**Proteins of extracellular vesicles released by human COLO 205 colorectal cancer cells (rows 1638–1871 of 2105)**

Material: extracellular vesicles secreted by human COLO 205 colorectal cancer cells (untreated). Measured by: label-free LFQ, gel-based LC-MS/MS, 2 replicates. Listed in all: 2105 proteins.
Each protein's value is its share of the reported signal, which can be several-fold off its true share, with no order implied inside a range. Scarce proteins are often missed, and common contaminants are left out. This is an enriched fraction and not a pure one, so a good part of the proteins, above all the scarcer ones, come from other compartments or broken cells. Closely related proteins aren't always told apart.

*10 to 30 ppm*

• AAMP
• ACP1
• ADK
• ADNP
• ADPRS
• AGL
• ALDH7A1
• ALYREF
• AMIGO2
• ANP32E
• ARHGEF7/ARHGEF6
• ASCC3
• ATP2A2/ATP2A3
• ATP5F1A
• ATP6V0A2
• ATP6V1E1/ATP6V1E2
• BAG3
• BIRC2/BIRC3
• BMP1/TLL2/TLL1
• BOLA2
• BUD23
• CAPN2
• CARM1
• CARMIL1
• CCN1
• CDC5L
• CDK11B/CDK11A
• CHST14
• CKAP5
• CMAS
• COG1
• COG4
• COG7
• COLGALT1
• CRYBG1
• CTBP2
• CTDSP1
• CTNNBL1
• DCTD
• DCXR
• DENR
• DLD
• DNAJC13
• DNAJC2
• DRG2
• DYNC1LI1
• DYNC1LI2
• DYNC2H1
• EIF2B1
• EIF2B4
• EIF3J
• EIPR1
• EPB41L5
• EPHB6
• EPS15
• EVPL
• EXOC7
• EXOC8
• EXOSC4
• FDFT1
• FLRT3/FLRT1
• G3BP2
• GALK1
• GALK2
• GIT1/GIT2
• GSK3A
• H1-3
• HAGH
• HCFC1/HCFC2
• HEATR5B
• HP1BP3
• IFNGR1
• ILKAP
• INF2
• ISOC1
• ITPA
• KIF2A
• KTN1
• KYAT3
• LIME1
• LIPA
• LIPH
• LRCH1
• MANBA
• MAPKAPK3
• METRNL
• MISP
• MYRF
• NAA50
• NDFIP2
• NELFB
• NNMT
• NOC2L
• NT5DC1
• NUMB
• OAS3
• OGA
• OPA1
• PAAF1
• PAPSS1
• PBDC1
• PEF1
• PGAM5
• PIP4P1/PIP4P2
• PLCD1
• PM20D2
• POR
• PPM1G
• PPP1R13L
• PPP2R5D
• PRDX3
• PRDX4
• PRKCI
• PSMG1
• PTPN6
• PURA
• PYCR3
• QTRT1
• RAB5B
• RAD23B
• RBCK1
• RBM12
• RBM39
• RHPN2/RHPN2P1
• RO60
• RRAGA/RRAGB
• RRS1
• RSU1
• SF1
• SHC1
• SIRT2
• SLC30A1
• SLC45A4
• SLC4A7
• SLC5A3
• SMARCD2/SMARCD3
• SNF8
• SPATS2L
• SRPK1
• STK38L
• STX2
• TBCB
• TGFB2
• TGFBR2
• THYN1
• TJP3
• TNFAIP2
• TNFRSF10A
• TSPAN9
• VAPA
• VAV2
• VPS26B
• VTI1B
• WASHC5
• WASL
• WDR11
• XRCC1

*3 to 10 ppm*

• ABCB6
• AK1/AK5
• ALDH3A1
• AP3B1
• APPL1
• ARHGAP5
• ASAH1
• ATP6V1B1
• ATXN2L
• BZW1
• CHP1
• CLDN2
• CLDN4
• COG6
• CSTF3
• CUL5
• DDX19A/DDX19B
• DDX20
• DDX23
• DNAAF10
• DPP9
• DSC2
• EIF2B2
• EIF2B3
• ELOC
• EPHB2
• EPN2
• ETFA
• EXOSC8
• FAH
• FBXL20/FBXL2
• GOLGA3
• GRK6/GRK4
• GTPBP4
• H1-10
• HOOK1
• MACROD1
• MAP2K3/MAP2K6
• MAPRE1
• MBTPS1
• MIB1
• NIFK
• NT5C3A
• NUP93
• OASL
• OSGEP
• P4HA1
• PAPSS2
• PDCD4
• PLD2
• POLD3
• PPP2R5E/PPP2R5B
• PPP6R3
• PTER
• PTPN1
• QTRT2
• RAB13/RAB3C
• RIOX2
• SEC24B
• SMURF1
• SNX33
• SORT1
• STAT3
• STRA6
• TBC1D24
• TCN2
• THRAP3
• THUMPD1
• TSR1
• UBAP2L
• UBE3A
• UBTF
• WDFY1
• WDR77
• YTHDF2
• ZDHHC18
• ZFR